CIA1, Cytosolic iron-sulfur protein assembly protein 1, Saccharomyces cerevisiae

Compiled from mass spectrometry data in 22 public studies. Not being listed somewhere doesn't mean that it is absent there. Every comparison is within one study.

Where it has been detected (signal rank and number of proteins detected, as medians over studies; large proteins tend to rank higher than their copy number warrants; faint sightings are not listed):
  colonies; no. 1300 of 2500 (1 study)
  cultured cells; no. 2200 of 3800 (20 studies, middle half 1700 to 2500)

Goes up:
  37 °C for 60 min vs 25 °C, Hsf1-depleted Msn2/4-deleted cells, in Saccharomyces cerevisiae cells: 3.4× (n=3)
  Hsf1 depletion with Msn2/Msn4 deletion vs wild type, at 37 °C for 60 min, in Saccharomyces cerevisiae cells: 2.9× (n=3)
  strain YSy764 vs wild-type BY4741, both in SC medium, in Saccharomyces cerevisiae cells: 1.7× (n=3)
  strain YSy764 vs wild-type BY4741, both in SCG medium, in Saccharomyces cerevisiae cells: 1.6× (n=3)